Title: Bos taurus XPNPEP3 (X-prolyl aminopeptidase 3)

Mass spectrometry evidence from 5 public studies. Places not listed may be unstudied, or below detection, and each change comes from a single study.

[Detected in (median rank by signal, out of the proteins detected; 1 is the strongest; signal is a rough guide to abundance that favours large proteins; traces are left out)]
* sperm  #740 of 1700 (3 studies, 570 to 990)
* myoblasts  #2300 of 4800 (1 study)
* kidney  #3600 of 5200 (1 study)